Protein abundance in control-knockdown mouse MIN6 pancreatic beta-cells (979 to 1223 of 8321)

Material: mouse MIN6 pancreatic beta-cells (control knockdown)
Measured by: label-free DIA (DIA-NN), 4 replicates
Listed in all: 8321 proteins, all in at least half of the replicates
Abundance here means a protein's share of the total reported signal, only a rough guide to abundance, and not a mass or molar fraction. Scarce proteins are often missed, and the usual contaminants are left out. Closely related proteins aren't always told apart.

rank	gene name	protein id	protein name	share (%)	detected in
979	Cdc42	P60766	Cell division control protein 42 homolog	0.02	4/4
980	Arf1	P84078	ADP-ribosylation factor 1	0.02	4/4
981	Sucla2	Q9Z2I9	Succinate--CoA ligase [ADP-forming] subunit beta, mitochondrial	0.02	4/4
982	Pak2	Q8CIN4	Serine/threonine-protein kinase PAK 2	0.02	4/4
983	Rab3a	P63011	Ras-related protein Rab-3A	0.02	4/4
984	Rrp9	Q91WM3	U3 small nucleolar RNA-interacting protein 2	0.02	4/4
985	Sptbn2	Q68FG2	Spectrin beta chain	0.02	4/4
986	Xrcc5	P27641	X-ray repair cross-complementing protein 5	0.02	4/4
987	Snrnp200	Q6P4T2	U5 small nuclear ribonucleoprotein 200 kDa helicase	0.02	4/4
988	Mybbp1a	Q7TPV4	Myb-binding protein 1A	0.02	4/4
989	Pdpr	Q7TSQ8	Pyruvate dehydrogenase phosphatase regulatory subunit, mitochondrial	0.02	4/4
990	Wiz	F6ZBR8	Widely-interspaced zinc finger motifs	0.02	4/4
991	Gba1	P17439	Lysosomal acid glucosylceramidase	0.02	4/4
992	Ppp2r2a	Q6P1F6	Serine/threonine-protein phosphatase 2A 55 kDa regulatory subunit B alpha isoform	0.02	4/4
993	Tm9sf1	Q9DBU0	Transmembrane 9 superfamily member 1	0.02	4/4
994	Zpr1	Q62384	Zinc finger protein ZPR1	0.02	4/4
995	Tmx2	Q9D710	Thioredoxin-related transmembrane protein 2	0.02	4/4
996	Ndufb4	Q9CQC7	NADH dehydrogenase [ubiquinone] 1 beta subcomplex subunit 4	0.02	4/4
997	Ipo5	Q8BKC5	Importin-5	0.02	4/4
998	Nenf	Q9CQ45	Neudesin	0.02	4/4
999	Coa3	Q9D2R6	Cytochrome c oxidase assembly factor 3 homolog, mitochondrial	0.02	4/4
1000	Comt	O88587	Catechol O-methyltransferase	0.02	4/4
1001	Rac1	P63001	Ras-related C3 botulinum toxin substrate 1	0.02	4/4
1002	Znf638	Q61464	Zinc finger protein 638	0.02	4/4
1003	Ampd2	Q9DBT5	AMP deaminase 2	0.02	4/4
1004	Entpd3	Q8BFW6	Ectonucleoside triphosphate diphosphohydrolase 3	0.02	4/4
1005	Rps14	P62264	Small ribosomal subunit protein uS11	0.02	4/4
1006	Gcg	P55095	Pro-glucagon	0.02	4/4
1007	Adrm1	Q9JKV1	Proteasomal ubiquitin receptor ADRM1	0.02	4/4
1008	Hmox1	P14901	Heme oxygenase 1	0.02	4/4
1009	Syne1	Q6ZWR6	Nesprin-1	0.02	4/4
1010	Rars2	Q3U186	Probable arginine--tRNA ligase, mitochondrial	0.02	4/4
1011	Ints4	Q8CIM8	Integrator complex subunit 4	0.02	4/4
1012	Psmd2	Q8VDM4	26S proteasome non-ATPase regulatory subunit 2	0.02	4/4
1013	Prmt1	Q9JIF0	Protein arginine N-methyltransferase 1	0.02	4/4
1014	Arpc3	Q9JM76	Actin-related protein 2/3 complex subunit 3	0.02	4/4
1015	Smc5	Q8CG46	Structural maintenance of chromosomes protein 5	0.02	4/4
1016	H1-1	P43275	Histone H1.1	0.019	4/4
1017	Klhdc2	Q4G5Y1	Kelch domain-containing protein 2	0.019	4/4
1018	Clta	O08585	Clathrin light chain A	0.019	4/4
1019	Mat1a	Q91X83	S-adenosylmethionine synthase isoform type-1	0.019	4/4
1020	Pdzd8	B9EJ80	PDZ domain-containing protein 8	0.019	4/4
1021	Eif3g	Q9Z1D1	Eukaryotic translation initiation factor 3 subunit G	0.019	4/4
1022	Scarb2	O35114	Lysosome membrane protein 2	0.019	4/4
1023	Sec31a	Q3UPL0	Protein transport protein Sec31A	0.019	4/4
1024	Cap1	P40124	Adenylyl cyclase-associated protein 1	0.019	4/4
1025	Tm9sf2	P58021	Transmembrane 9 superfamily member 2	0.019	4/4
1026	Kif23	E9Q5G3	Kinesin-like protein KIF23	0.019	4/4
1027	Ckb	Q04447	Creatine kinase B-type	0.019	4/4
1028	Dcakd	Q8BHC4	Dephospho-CoA kinase domain-containing protein	0.019	4/4
1029	Cdc16	Q8R349	Cell division cycle protein 16 homolog	0.019	4/4
1030	Mib1	Q80SY4	E3 ubiquitin-protein ligase MIB1	0.019	4/4
1031	Cds2	Q99L43	Phosphatidate cytidylyltransferase 2	0.019	4/4
1032	Srp72	F8VQC1	Signal recognition particle subunit SRP72	0.019	4/4
1033	Ddx18	Q8K363	ATP-dependent RNA helicase DDX18	0.019	4/4
1034	Rfc4	Q99J62	Replication factor C subunit 4	0.019	4/4
1035	Tmf1	B9EKI3	TATA element modulatory factor	0.019	4/4
1036	Abcc8	B2RUS7	ATP-binding cassette, sub-family C (CFTR/MRP), member 8	0.019	4/4
1037	Rnps1	Q99M28	RNA-binding protein with serine-rich domain 1	0.019	4/4
1038	Fastkd2	Q922E6	FAST kinase domain-containing protein 2, mitochondrial	0.019	4/4
1039	Get3	O54984	ATPase GET3	0.019	4/4
1040	Kgd4	Q9CQX8	Alpha-ketoglutarate dehydrogenase component 4	0.019	4/4
1041	Rangap1	P46061	Ran GTPase-activating protein 1	0.019	4/4
1042	Rbbp7	Q60973	Histone-binding protein RBBP7	0.019	4/4
1043	Sf3b3	Q921M3	Splicing factor 3B subunit 3	0.019	4/4
1044	Gtf2ird1	Q9JI57	General transcription factor II-I repeat domain-containing protein 1	0.019	4/4
1045	Ap3s1	Q9DCR2	AP-3 complex subunit sigma-1	0.019	4/4
1046	Numa1	E9Q7G0	Nuclear mitotic apparatus protein 1	0.019	4/4
1047	Dhdh	Q9DBB8	Trans-1,2-dihydrobenzene-1,2-diol dehydrogenase	0.019	4/4
1048	Ppp1r9b	Q6R891	Neurabin-2	0.019	4/4
1049	Cdipt	Q8VDP6	CDP-diacylglycerol--inositol 3-phosphatidyltransferase	0.019	4/4
1050	Atp6v1f	Q9D1K2	V-type proton ATPase subunit F	0.019	4/4
1051	Acsl5	Q8JZR0	Long-chain-fatty-acid--CoA ligase 5	0.019	4/4
1052	Exph5	Q0VAV2	Exophilin-5	0.019	4/4
1053	Epdr1	Q99M71	Mammalian ependymin-related protein 1	0.019	4/4
1054	Psma1	Q9R1P4	Proteasome subunit alpha type-1	0.019	4/4
1055	Cacna2d1	O08532	Voltage-dependent calcium channel subunit alpha-2/delta-1	0.019	4/4
1056	Oga	Q9EQQ9	Protein O-GlcNAcase	0.019	4/4
1057	Ubl4a	P21126	Ubiquitin-like protein 4A	0.019	4/4
1058	Cnot3	Q8K0V4	CCR4-NOT transcription complex subunit 3	0.019	4/4
1059	Abracl	Q4KML4	Costars family protein ABRACL	0.019	4/4
1060	Zw10	O54692	Centromere/kinetochore protein zw10 homolog	0.019	4/4
1061	Nfs1	Q9Z1J3	Cysteine desulfurase	0.019	4/4
1062	Numb	Q9QZS3	Protein numb homolog	0.019	4/4
1063	Atox1	O08997	Copper transport protein ATOX1	0.019	4/4
1064	IntS13	Q8QZV7	Integrator complex subunit 13	0.019	4/4
1065	Tomm40	Q9QYA2	Mitochondrial import receptor subunit TOM40 homolog	0.019	4/4
1066	Preb	Q9WUQ2	Guanine nucleotide-exchange factor SEC12	0.019	4/4
1067	Lonp1	Q8CGK3	Lon protease homolog, mitochondrial	0.019	4/4
1068	Bdh1	Q80XN0	D-beta-hydroxybutyrate dehydrogenase, mitochondrial	0.019	4/4
1069	Klc3	Q91W40	Kinesin light chain 3	0.019	4/4
1070	Fxn	O35943	Frataxin, mitochondrial	0.019	4/4
1071	Cbx3	P23198	Chromobox protein homolog 3	0.019	4/4
1072	Pofut1	Q91ZW2	GDP-fucose protein O-fucosyltransferase 1	0.019	4/4
1073	Casp8	O89110	Caspase-8	0.019	4/4
1074	Btbd10	Q80X66	BTB/POZ domain-containing protein 10	0.019	3/4
1075	Brd1	G5E8P1	Bromodomain-containing protein 1	0.019	4/4
1076	Gsr	P47791	Glutathione reductase, mitochondrial	0.019	4/4
1077	Cyc1	Q9D0M3	Cytochrome c1, heme protein, mitochondrial	0.019	4/4
1078	Otud6b	Q8K2H2	Deubiquitinase OTUD6B	0.019	4/4
1079	Pfkp	Q9WUA3	ATP-dependent 6-phosphofructokinase, platelet type	0.019	4/4
1080	Ap2b1	Q9DBG3	AP-2 complex subunit beta	0.019	4/4
1081	Dnajc10	Q9DC23	DnaJ homolog subfamily C member 10	0.019	4/4
1082	Tmem214	Q8BM55	Transmembrane protein 214	0.019	4/4
1083	Hnrnpul2	Q00PI9	Heterogeneous nuclear ribonucleoprotein U-like protein 2	0.019	4/4
1084	Psmb3	Q9R1P1	Proteasome subunit beta type-3	0.019	4/4
1085	Hpf1	Q8CFE2	Histone PARylation factor 1	0.019	4/4
1086	Gpam	Q61586	Glycerol-3-phosphate acyltransferase 1, mitochondrial	0.019	4/4
1087	Ddx50	Q99MJ9	ATP-dependent RNA helicase DDX50	0.018	4/4
1088	Rps18	P62270	Small ribosomal subunit protein uS13	0.018	4/4
1089	Yars1	A2A7S7	Tyrosine--tRNA ligase	0.018	4/4
1090	Acin1	Q9JIX8	Apoptotic chromatin condensation inducer in the nucleus	0.018	4/4
1091	Sdf2l1	Q9ESP1	Stromal cell-derived factor 2-like protein 1	0.018	4/4
1092	Trappc12	Q8K2L8	Trafficking protein particle complex subunit 12	0.018	4/4
1093	Echs1	Q8BH95	Enoyl-CoA hydratase, mitochondrial	0.018	4/4
1094	Aass	Q99K67	Alpha-aminoadipic semialdehyde synthase, mitochondrial	0.018	4/4
1095	Psip1	Q99JF8	PC4 and SFRS1-interacting protein	0.018	4/4
1096	Ak2	Q9WTP6	Adenylate kinase 2, mitochondrial	0.018	4/4
1097	Eif3a	P23116	Eukaryotic translation initiation factor 3 subunit A	0.018	4/4
1098	Sirt6	P59941	NAD-dependent protein deacylase sirtuin-6	0.018	4/4
1099	Hdac2	P70288	Histone deacetylase 2	0.018	4/4
1100	Dock9	Q8BIK4	Dedicator of cytokinesis protein 9	0.018	4/4
1101	Caprin1	Q60865	Caprin-1	0.018	4/4
1102	Nars1	Q8BP47	Asparagine--tRNA ligase, cytoplasmic	0.018	4/4
1103	Usp7	E9PXY8	Ubiquitin carboxyl-terminal hydrolase 7	0.018	4/4
1104	Pmpcb	Q9CXT8	Mitochondrial-processing peptidase subunit beta	0.018	4/4
1105	Creg1	O88668	Protein CREG1	0.018	4/4
1106	Mtpap	Q9D0D3	Poly(A) RNA polymerase, mitochondrial	0.018	4/4
1107	Stoml2	Q99JB2	Stomatin-like protein 2, mitochondrial	0.018	4/4
1108	Eif3m	Q99JX4	Eukaryotic translation initiation factor 3 subunit M	0.018	4/4
1109	Cep164	A0A1L1SSA4	Centrosomal protein 164	0.018	4/4
1110	Heatr5b	Q8C547	HEAT repeat-containing protein 5B	0.018	4/4
1111	Chchd3	Q9CRB9	MICOS complex subunit Mic19	0.018	4/4
1112	Lpcat3	Q91V01	Lysophospholipid acyltransferase 5	0.018	4/4
1113	Snrnp70	Q62376	U1 small nuclear ribonucleoprotein 70 kDa	0.018	4/4
1114	Erlin2	Q8BFZ9	Erlin-2	0.018	4/4
1115	Hmox2	O70252	Heme oxygenase 2	0.018	4/4
1116	Strap	Q9Z1Z2	Serine-threonine kinase receptor-associated protein	0.018	4/4
1117	Smarca5	Q91ZW3	SWI/SNF-related matrix-associated actin-dependent regulator of chromatin subfamily A member 5	0.018	4/4
1118	Ndufb6	Q3UIU2	NADH dehydrogenase [ubiquinone] 1 beta subcomplex subunit 6	0.018	4/4
1119	Hnrnpdl	Q9Z130	Heterogeneous nuclear ribonucleoprotein D-like	0.018	4/4
1120	Hsph1	Q61699	Heat shock protein 105 kDa	0.018	4/4
1121	Atxn10	P28658	Ataxin-10	0.018	4/4
1122	Psmc3	O88685	26S proteasome regulatory subunit 6A	0.018	4/4
1123	Rfx6	Q8C7R7	DNA-binding protein RFX6	0.018	4/4
1124	Bcap31	Q61335	B-cell receptor-associated protein 31	0.018	4/4
1125	Snx27	Q3UHD6	Sorting nexin-27	0.018	4/4
1126	Tbpl1	P62340	TATA box-binding protein-like 1	0.018	4/4
1127	Samm50	Q8BGH2	Sorting and assembly machinery component 50 homolog	0.018	4/4
1128	Ppp1cb	P62141	Serine/threonine-protein phosphatase PP1-beta catalytic subunit	0.018	4/4
1129	Myo15b	I7HPW8	Myosin XVB	0.018	4/4
1130	Etf1	Q8BWY3	Eukaryotic peptide chain release factor subunit 1	0.018	4/4
1131	Psma4	Q9R1P0	Proteasome subunit alpha type-4	0.018	4/4
1132	Mtfr1l	Q9CWE0	Mitochondrial fission regulator 1-like	0.018	4/4
1133	Lrp8	Q924X6	Low-density lipoprotein receptor-related protein 8	0.018	4/4
1134	Rock2	P70336	Rho-associated protein kinase 2	0.018	4/4
1135	Aaas	P58742	Aladin	0.018	4/4
1136	Tapt1	Q4VBD2	Transmembrane anterior posterior transformation protein 1	0.018	4/4
1137	Mcm4	P49717	DNA replication licensing factor MCM4	0.018	4/4
1138	Fem1b	Q9Z2G0	Protein fem-1 homolog B	0.018	4/4
1139	Actr2	P61161	Actin-related protein 2	0.018	4/4
1140	Ppa1	Q9D819	Inorganic pyrophosphatase	0.018	4/4
1141	Las1l	A2BE28	Ribosomal biogenesis protein LAS1L	0.018	4/4
1142	Bsg	P18572	Basigin	0.018	4/4
1143	Clptm1	Q8VBZ3	Putative lipid scramblase CLPTM1	0.018	4/4
1144	Metap2	Q3TMN1	Methionine aminopeptidase 2	0.018	4/4
1145	Srp9	P49962	Signal recognition particle 9 kDa protein	0.018	4/4
1146	Eif3h	Q91WK2	Eukaryotic translation initiation factor 3 subunit H	0.018	4/4
1147	Edf1	Q9JMG1	Endothelial differentiation-related factor 1	0.018	4/4
1148	Atrx	Q61687	Transcriptional regulator ATRX	0.018	4/4
1149	Slc4a2	P13808	Anion exchange protein 2	0.018	4/4
1150	Cpt2	P52825	Carnitine O-palmitoyltransferase 2, mitochondrial	0.018	4/4
1151	Cox5a	P12787	Cytochrome c oxidase subunit 5A, mitochondrial	0.018	4/4
1152	Septin7	E9Q1G8	Septin	0.018	4/4
1153	Gfm1	Q8K0D5	Elongation factor G, mitochondrial	0.018	4/4
1154	Cmpk1	Q9DBP5	UMP-CMP kinase	0.018	4/4
1155	Decr1	Q9CQ62	2,4-dienoyl-CoA reductase [(3E)-enoyl-CoA-producing], mitochondrial	0.018	4/4
1156	Cct7	P80313	T-complex protein 1 subunit eta	0.018	4/4
1157	Dync1li1	Q8R1Q8	Cytoplasmic dynein 1 light intermediate chain 1	0.018	4/4
1158	Degs1	O09005	Sphingolipid delta(4)-desaturase DES1	0.018	4/4
1159	Hdlbp	Q8VDJ3	Vigilin	0.018	4/4
1160	Rpl23	P62830	Large ribosomal subunit protein uL14	0.017	4/4
1161	Stxbp1	O08599	Syntaxin-binding protein 1	0.017	4/4
1162	Mrpl27	Q99N92	Large ribosomal subunit protein bL27m	0.017	4/4
1163	Slc2a8	Q9JIF3	Solute carrier family 2, facilitated glucose transporter member 8	0.017	4/4
1164	Dpp6	Q9Z218	A-type potassium channel modulatory protein DPP6	0.017	4/4
1165	Grsf1	Q8C5Q4	G-rich sequence factor 1	0.017	4/4
1166	Tufm	Q8BFR5	Elongation factor Tu, mitochondrial	0.017	4/4
1167	Cdk8	Q8R3L8	Cyclin-dependent kinase 8	0.017	4/4
1168	Spag9	Q58A65	C-Jun-amino-terminal kinase-interacting protein 4	0.017	4/4
1169	Cisd1	Q91WS0	CDGSH iron-sulfur domain-containing protein 1	0.017	4/4
1170	Atg5	Q99J83	Autophagy protein 5	0.017	4/4
1171	Ndufa12	Q7TMF3	NADH dehydrogenase [ubiquinone] 1 alpha subcomplex subunit 12	0.017	4/4
1172	Prpf4	Q9DAW6	U4/U6 small nuclear ribonucleoprotein Prp4	0.017	4/4
1173	Rrbp1	Q99PL5	Ribosome-binding protein 1	0.017	4/4
1174	Dusp14	Q9JLY7	Dual specificity protein phosphatase 14	0.017	4/4
1175	Sec61b	Q9CQS8	Protein transport protein Sec61 subunit beta	0.017	4/4
1176	Ephx1	Q9D379	Epoxide hydrolase 1	0.017	4/4
1177	Ssrp1	Q08943	FACT complex subunit SSRP1	0.017	4/4
1178	Skp1	Q9WTX5	S-phase kinase-associated protein 1	0.017	4/4
1179	Hspa4	Q3U2G2	Heat shock 70 kDa protein 4	0.017	4/4
1180	Ddx47	Q9CWX9	Probable ATP-dependent RNA helicase DDX47	0.017	4/4
1181	Nt5c3a	Q9D020	Cytosolic 5'-nucleotidase 3A	0.017	4/4
1182	Asrgl1	Q8C0M9	Isoaspartyl peptidase/L-asparaginase	0.017	4/4
1183	Tpr	F6ZDS4	Nucleoprotein TPR	0.017	4/4
1184	Eif3f	Q9DCH4	Eukaryotic translation initiation factor 3 subunit F	0.017	4/4
1185	Eprs1	Q8CGC7	Bifunctional glutamate/proline--tRNA ligase	0.017	4/4
1186	Rnase4	Q9JJH1	Ribonuclease 4	0.017	4/4
1187	Cacnb2	Q8CC27	Voltage-dependent L-type calcium channel subunit beta-2	0.017	4/4
1188	Slc30a8	Q8BGG0	Proton-coupled zinc antiporter SLC30A8	0.017	4/4
1189	Nudt14	Q9D142	Uridine diphosphate glucose pyrophosphatase NUDT14	0.017	4/4
1190	Ppip5k2	E9Q9J4	Inositol hexakisphosphate and diphosphoinositol-pentakisphosphate kinase	0.017	4/4
1191	Snrpf	P62307	Small nuclear ribonucleoprotein F	0.017	4/4
1192	Psma6	Q9QUM9	Proteasome subunit alpha type-6	0.017	4/4
1193	Psmd13	Q9WVJ2	26S proteasome non-ATPase regulatory subunit 13	0.017	4/4
1194	Esco2	Q8CIB9	N-acetyltransferase ESCO2	0.017	4/4
1195	Uso1	Q9Z1Z0	General vesicular transport factor p115	0.017	4/4
1196	Supt5h	O55201	Transcription elongation factor SPT5	0.017	4/4
1197	Usp14	Q9JMA1	Ubiquitin carboxyl-terminal hydrolase 14	0.017	4/4
1198	Arhgef17	Q80U35	Rho guanine nucleotide exchange factor 17	0.017	4/4
1199	Glb1	P23780	Beta-galactosidase	0.017	4/4
1200	Atp6ap1	Q9R1Q9	V-type proton ATPase subunit S1	0.017	4/4
1201	Pacc1	Q9D771	Proton-activated chloride channel	0.017	4/4
1202	Nop9	Q8BMC4	Nucleolar protein 9	0.017	4/4
1203	Myo1e	E9Q634	Unconventional myosin-Ie	0.017	4/4
1204	Slc7a5	Q9Z127	Large neutral amino acids transporter small subunit 1	0.017	4/4
1205	U2af1	Q9D883	Splicing factor U2AF 35 kDa subunit	0.017	4/4
1206	Nmnat3	Q99JR6	Nicotinamide/nicotinic acid mononucleotide adenylyltransferase 3	0.017	4/4
1207	Dhx57	Q6P5D3	Putative ATP-dependent RNA helicase DHX57	0.017	4/4
1208	Rap1a	P62835	Ras-related protein Rap-1A	0.017	4/4
1209	Ggct	Q9D7X8	Gamma-glutamylcyclotransferase	0.017	4/4
1210	Ak6	Q8VCP8	Adenylate kinase isoenzyme 6	0.017	4/4
1211	Edem3	Q2HXL6	ER degradation-enhancing alpha-mannosidase-like protein 3	0.017	4/4
1212	Phyhipl	Q8BGT8	Phytanoyl-CoA hydroxylase-interacting protein-like	0.017	4/4
1213	Papola	Q61183	Poly(A) polymerase alpha	0.017	4/4
1214	Mcm7	Q61881	DNA replication licensing factor MCM7	0.017	4/4
1215	Cherp	Q8CGZ0	Calcium homeostasis endoplasmic reticulum protein	0.017	4/4
1216	Tars2	Q3UQ84	Threonine--tRNA ligase, mitochondrial	0.017	4/4
1217	Paxbp1	P58501	PAX3- and PAX7-binding protein 1	0.017	4/4
1218	Qdpr	Q8BVI4	Dihydropteridine reductase	0.017	4/4
1219	Micu3	Q9CTY5	Calcium uptake protein 3, mitochondrial	0.017	4/4
1220	Atg9a	Q68FE2	Autophagy-related protein 9A	0.017	4/4
1221	Tatdn1	Q6P8M1	Deoxyribonuclease TATDN1	0.017	4/4
1222	Esyt1	Q3U7R1	Extended synaptotagmin-1	0.017	4/4
1223	Supt16h	Q920B9	FACT complex subunit SPT16	0.017	4/4